## Metal tolerance protein 1 (MTP1) in Oryza sativa [Q688R1]

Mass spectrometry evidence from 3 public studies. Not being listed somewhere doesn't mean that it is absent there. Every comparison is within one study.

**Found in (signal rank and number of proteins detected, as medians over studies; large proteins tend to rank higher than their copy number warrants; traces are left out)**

- leaf (Oryza sativa with Magnaporthe oryzae) | no. 1400 of 2300 (1 study)
- seed | no. 3300 of 6000 (1 study)
- leaf | no. 4600 of 7500 (3 studies, 1700 to 5000)